**Mus musculus Hbb-bh1 Hemoglobin subunit beta-H1 [P04444]**

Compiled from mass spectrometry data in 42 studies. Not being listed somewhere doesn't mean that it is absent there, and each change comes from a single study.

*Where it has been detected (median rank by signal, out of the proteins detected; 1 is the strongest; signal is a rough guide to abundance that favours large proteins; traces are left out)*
anterior presomitic mesoderm; rank 23 of 7500 (1 study)
head; rank 21 of 5800 (1 study)
posterior presomitic mesoderm; rank 27 of 7400 (1 study)
somites; rank 30 of 7500 (1 study)
amniotic fluid; rank 15 of 530 (1 study)
cardiac outflow tract; rank 81 of 6200 (1 study)
embryo head; rank 210 of 7400 (1 study)
embryonic heart ventricle; rank 100 of 500 (1 study)
embryonic cerebral cortex; rank 460 of 6200 (2 studies, 170 to 760)
reticulocytes; rank 330 of 2500 (1 study)
neuroblastoma tumor; rank 900 of 8200 (2 studies, 850 to 940)
femur; rank 920 of 6200 (1 study)
blood plasma; rank 350 of 840 (7 studies, 190 to 700)
spleen; rank 1100 of 7800 (4 studies, 620 to 1900)
pelvis; rank 1000 of 6100 (1 study)
fetal liver HSPCs; rank 850 of 3800 (1 study)
forearm bone; rank 1300 of 6400 (1 study)
bone marrow; rank 1900 of 7600 (2 studies, 1500 to 2300)
lung; rank 2100 of 7000 (5 studies, 900 to 4500)
subcutaneous white adipose tissue; rank 2000 of 6100 (3 studies, 1700 to 3700)
calvaria; rank 1900 of 4600 (1 study)
brown adipose tissue; rank 2500 of 5400 (2 studies, 2400 to 2500)
gonadal adipose tissue; rank 2700 of 6400 (1 study)
adipose tissue; rank 3600 of 6500 (1 study)
hypothalamus; rank 3600 of 6300 (3 studies, 1800 to 4800)
thoracic aorta; rank 4200 of 7900 (1 study)
blood progenitor cells; rank 4700 of 8300 (1 study)
hippocampus; rank 4200 of 6400 (2 studies, 4100 to 4200)
brain; rank 5000 of 7900 (2 studies, 4800 to 5200)

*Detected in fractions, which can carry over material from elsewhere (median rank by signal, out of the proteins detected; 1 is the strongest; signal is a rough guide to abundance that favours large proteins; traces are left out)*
pancreas, soluble fraction; rank 640 of 4000 (1 study)
neocortex, 80S ribosomes; rank 520 of 2200 (1 study)
frontal cortex, synaptosomes; rank 620 of 3000 (1 study)

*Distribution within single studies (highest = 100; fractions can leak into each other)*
heart 100, spleen 58, bone marrow 54, lung 41, down to brain 13

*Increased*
Yamanaka factor induction (i4F-NES) vs control — cortex of E15.5 mouse embryos — 1.7x (n=4)
cold (5 °C) vs thermoneutral (30 °C), 3 weeks — subcutaneous white adipose tissue of male C57BL/6J mice — 1.9x (n=5)

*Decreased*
day 17 vs day 15 — amniotic fluid of mouse fetuses — 7x (n=3)
day 17 vs day 11 — amniotic fluid of mouse fetuses — 620x (n=3)
Becn1 knockout vs wild type, E14.5 — sorted Lin-Sca1+c-Kit+ hematopoietic stem and progenitor cells from E14.5 fetal liver of mice — 6.6x (n=4)
wild-type Citrobacter rodentium infection vs uninfected — intestinal epithelial cells isolated from the colon of mice — 1.5x (n=2)
hepatocyte-specific Atg7 knockout vs control — cytoplasmic fraction of livers from 3-month-old C57BL/6 mice — 2.3x
Maea conditional knockout (Vav1-Cre) vs wild type — sorted blood reticulocytes of mice — 1.5x (n=2)